Title: GUCY1B1 (Guanylate cyclase soluble subunit beta-1) in Sus scrofa

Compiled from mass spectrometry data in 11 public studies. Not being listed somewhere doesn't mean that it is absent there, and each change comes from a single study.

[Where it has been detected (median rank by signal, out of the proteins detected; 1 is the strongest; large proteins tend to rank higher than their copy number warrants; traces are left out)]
* caudate nucleus — rank 1300 of 5100 (1 study)
* small intestine submucosa — rank 770 of 1300 (1 study)
* pituitary gland — rank 1900 of 6400 (1 study)
* cerebral cortex — rank 1700 of 4600 (1 study)
* artery — rank 1300 of 2100 (1 study)
* skeletal muscle — rank 1600 of 3000 (1 study)
* lung lower lobe — rank 1700 of 3200 (1 study)
* lung upper lobe — rank 1600 of 2900 (1 study)
* lung — rank 2200 of 4600 (1 study)
* longissimus dorsi muscle — rank 2400 of 5100 (1 study)
* endometrium — rank 3100 of 5100 (1 study)
* anterior pituitary cells — rank 3600 of 6400 (1 study)
* pancreas — rank 4600 of 6900 (1 study)